**Sus scrofa SRPK2, non-specific serine/threonine protein kinase**

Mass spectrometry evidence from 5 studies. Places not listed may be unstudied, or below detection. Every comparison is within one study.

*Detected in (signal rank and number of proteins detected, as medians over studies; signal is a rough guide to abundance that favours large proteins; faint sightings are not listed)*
- pancreatic ductal organoids; #3000 of 8300 (1 study)
- cerebral cortex; #2300 of 4600 (1 study)
- pituitary gland; #3000 of 6400 (1 study)
- caudate nucleus; #2700 of 5100 (1 study)
- endometrium; #2800 of 5100 (1 study)
- anterior pituitary cells; #4300 of 6400 (1 study)